# DNPEP – Aspartyl aminopeptidase, Bos taurus

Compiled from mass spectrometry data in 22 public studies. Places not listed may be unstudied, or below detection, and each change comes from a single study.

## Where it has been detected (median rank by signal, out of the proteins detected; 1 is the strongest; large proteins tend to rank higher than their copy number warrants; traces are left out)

submandibular gland  no. 460 of 3100 (1 study)
granulosa cells  no. 620 of 4100 (1 study)
anterior pituitary  no. 600 of 3800 (1 study)
kidney  no. 740 of 5200 (1 study)
skeletal muscle  no. 310 of 940 (1 study)
foodcrust  no. 160 of 230 (1 study)
sperm  no. 460 of 1700 (3 studies, 410 to 610)
MDBK cells (Bos taurus with Caprine alphaherpesvirus 1)  no. 620 of 3100 (1 study)
MDBK cells  no. 660 of 3100 (1 study)
arcuate nucleus  no. 920 of 4300 (1 study)
longissimus thoracis muscle  no. 350 of 600 (1 study)
rumen epithelium  no. 820 of 3000 (1 study)
vitreous humor  no. 520 of 1200 (1 study)
cumulus cells  no. 740 of 2100 (1 study)
8-12 cell embryo  no. 670 of 1600 (1 study)
oocytes  no. 490 of 840 (1 study)
endometrial epithelial cells  no. 710 of 1700 (1 study)
myoblasts  no. 1300 of 4800 (1 study)
testis  no. 1400 of 4400 (1 study)
4-6 cell embryo  no. 950 of 1600 (1 study)
corpus luteum  no. 1100 of 1700 (1 study)

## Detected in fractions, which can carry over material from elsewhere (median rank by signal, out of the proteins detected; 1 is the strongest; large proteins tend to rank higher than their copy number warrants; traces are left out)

seminal plasma, extracellular vesicles  no. 240 of 1800 (1 study)

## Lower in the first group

heat inactivation after EV depletion vs no heat inactivation [small extracellular vesicles isolated by ultracentrifugation from foetal bovine serum]: 2.7-fold (n=3)